**Pyruvate dehydrogenase E1 component subunit beta (pdhB), Zymomonas mobilis [O66113]**

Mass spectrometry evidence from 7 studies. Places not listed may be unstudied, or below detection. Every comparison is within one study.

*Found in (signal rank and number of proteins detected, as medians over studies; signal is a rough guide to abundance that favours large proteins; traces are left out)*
* cultured cells | #190 of 1500 (7 studies, 160 to 240)

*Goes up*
* extracellular fraction (culture supernatant) of Zymomonas mobilis ZM4 expressing Caulobacter crescentus glycosyl hydrolase GH3; cellobiose-adapted growth vs glucose growth: 1.6-fold (n=3)
* Zymomonas mobilis ZM4 cultures grown anaerobically; 0.8 M ethanol vs untreated minimal medium: 1.6-fold (n=3)
* Zymomonas mobilis ZM4 cultures grown anaerobically; 0.15 M isobutanol vs untreated minimal medium: 1.7-fold (n=4)